== SUCLA2 (Succinate--CoA ligase [ADP-forming] subunit beta, mitochondrial) in Sus scrofa [O97580] ==

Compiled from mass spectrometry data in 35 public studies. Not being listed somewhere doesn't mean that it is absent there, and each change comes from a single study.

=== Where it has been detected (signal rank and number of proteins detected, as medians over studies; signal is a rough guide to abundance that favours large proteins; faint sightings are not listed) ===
- right atrium [#90 of 5200 (1 study)]
- left ventricle [#89 of 5000 (1 study)]
- left atrium [#97 of 5200 (1 study)]
- right ventricle [#100 of 5000 (1 study)]
- cerebral cortex [#160 of 4600 (1 study)]
- caudate nucleus [#200 of 5100 (1 study)]
- heart left ventricle [#140 of 2400 (2 studies, 140 to 150)]
- longissimus dorsi muscle [#220 of 5100 (1 study)]
- heart [#120 of 1400 (1 study)]
- heart [#160 of 2400 (1 study)]
- anterior pituitary cells [#300 of 6400 (1 study)]
- sperm [#150 of 1500 (2 studies, 140 to 160)]
- skeletal muscle [#240 of 1900 (2 studies, 180 to 310)]
- sperm [#240 of 1700 (1 study)]
- pancreatic ductal organoids [#550 of 8300 (1 study)]
- pituitary gland [#530 of 6400 (1 study)]
- kidney [#410 of 3300 (1 study)]
- retina [#200 of 630 (2 studies, 160 to 240)]
- vocal fold [#350 of 1600 (1 study)]
- granulosa cells [#750 of 3700 (2 studies, 330 to 1200)]
- bladder urothelium [#290 of 490 (1 study)]
- fermented sausage (Sus scrofa with Lactococcus lactis) [#750 of 1900 (1 study)]
- liver [#1300 of 5600 (1 study)]
- lung [#1200 of 4600 (1 study)]
- peripheral blood mononuclear cells [#980 of 2800 (1 study)]
- pancreas [#1500 of 6500 (2 studies, 1200 to 1800)]
- glomerulus [#690 of 1400 (1 study)]
- jejunum [#1200 of 3500 (1 study)]
- jejunum [#780 of 1300 (1 study)]
- lung [#1500 of 4200 (2 studies, 1300 to 1700)]
- stomach fundus [#1100 of 2400 (1 study)]
- endometrium [#1800 of 5100 (1 study)]
- airway leukocytes [#1300 of 2400 (1 study)]
- duodenum [#1600 of 3500 (1 study)]
- distal colon [#1500 of 3200 (1 study)]
- lung lower lobe [#1600 of 3200 (1 study)]
- stomach pylorus [#1600 of 3000 (1 study)]
- ileum [#1700 of 3300 (1 study)]
- lung upper lobe [#1700 of 2900 (1 study)]
- proximal colon [#2300 of 3500 (1 study)]

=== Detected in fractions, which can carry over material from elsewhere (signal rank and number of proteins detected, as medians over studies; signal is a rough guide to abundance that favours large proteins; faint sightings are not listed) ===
- heart, extracellular matrix [#130 of 530 (1 study)]

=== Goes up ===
- longissimus dorsi muscle of large-body Lijiang pigs | 6 months vs 0 months old, large-body Lijiang pigs | 1.6x (n=3)

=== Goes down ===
- jejunum of 7-day-old piglets | PEDV infection vs uninfected control | 1.6x (n=7)
- skeletal muscle (tibialis cranialis) of 3.5-month-old pigs | Duchenne muscular dystrophy model (DMD exon 52 deletion) vs wild type | 2x (n=3)